Title: Macaca mulatta XRCC6, X-ray repair cross-complementing protein 6

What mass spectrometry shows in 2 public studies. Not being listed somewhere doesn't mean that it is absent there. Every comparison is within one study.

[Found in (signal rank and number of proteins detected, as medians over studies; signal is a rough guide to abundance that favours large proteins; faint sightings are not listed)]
• thymus	#260 of 6800 (1 study)
• pituitary gland	#290 of 7200 (1 study)
• spleen	#290 of 6400 (1 study)
• ovary	#290 of 4400 (1 study)
• fallopian tube	#370 of 6400 (1 study)
• cecum	#400 of 6500 (1 study)
• adrenal gland	#460 of 7100 (1 study)
• uterus	#380 of 4800 (1 study)
• duodenum	#420 of 5900 (1 study)
• skin of back	#400 of 5300 (1 study)
• lung	#460 of 6200 (1 study)
• stomach	#480 of 6600 (1 study)
• thyroid gland	#420 of 5000 (1 study)
• ileocecum	#520 of 5300 (1 study)
• pancreas	#530 of 5300 (1 study)
• kidney	#590 of 5900 (1 study)
• aortic arch	#570 of 4800 (1 study)
• carotid artery	#580 of 4500 (1 study)
• facial skin	#560 of 3400 (1 study)
• liver	#730 of 4900 (1 study)
• primary visual cortex	#430 of 1200 (1 study)
• supramarginal gyrus	#990 of 6200 (1 study)
• femoral artery	#770 of 3500 (1 study)
• superior temporal gyrus	#1100 of 6000 (1 study)
• hippocampus	#1100 of 5800 (1 study)
• femoral vein	#860 of 3300 (1 study)
• frontal pole	#1300 of 6000 (1 study)
• hypothalamus	#1300 of 6100 (1 study)
• entorhinal cortex	#650 of 1300 (1 study)
• heart	#1300 of 3300 (1 study)
• dorsolateral prefrontal cortex	#740 of 1100 (1 study)